**Pro-thyrotropin-releasing hormone (Trh) in Rattus norvegicus**

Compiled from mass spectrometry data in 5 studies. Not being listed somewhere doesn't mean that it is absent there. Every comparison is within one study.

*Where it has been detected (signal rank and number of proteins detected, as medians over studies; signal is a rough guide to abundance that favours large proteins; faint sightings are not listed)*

hypothalamus  rank 12 of 77 (1 study)
nucleus accumbens  rank 13 of 64 (1 study)
dorsal striatum  rank 19 of 66 (1 study)
amygdala  rank 22 of 76 (1 study)
heart primordium  rank 3100 of 7200 (1 study)
spinal cord  rank 2200 of 3600 (2 studies, 15 to 4400)
primitive heart tube  rank 3900 of 7100 (1 study)
neurointermediate lobe of pituitary  rank 4700 of 7800 (1 study)